Large tegument protein deneddylase (UL48) in Human cytomegalovirus

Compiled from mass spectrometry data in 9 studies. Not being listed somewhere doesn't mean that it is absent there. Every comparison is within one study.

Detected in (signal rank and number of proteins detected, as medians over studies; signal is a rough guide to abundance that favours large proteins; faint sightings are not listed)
* HFFF2 cells (Homo sapiens with Human betaherpesvirus 5)  no. 470 of 6800 (1 study)
* HFFF-TERT fibroblasts (Homo sapiens with Human betaherpesvirus 5)  no. 830 of 7000 (2 studies, 160 to 1500)
* fibroblasts (Homo sapiens with human cytomegalovirus)  no. 880 of 6600 (1 study)
* HFFF-TERT fibroblasts (Homo sapiens with human cytomegalovirus)  no. 1800 of 5800 (1 study)

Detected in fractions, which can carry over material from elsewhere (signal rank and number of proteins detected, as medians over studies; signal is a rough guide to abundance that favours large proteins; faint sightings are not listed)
* virions (Human betaherpesvirus 5 with Homo sapiens)  no. 6 of 2300 (2 studies, 5 to 8)
* fibroblasts, virions (human cytomegalovirus with Homo sapiens)  no. 7 of 400 (1 study)
* HF-TERT fibroblasts, cell surface (Homo sapiens with human cytomegalovirus)  no. 510 of 1700 (1 study)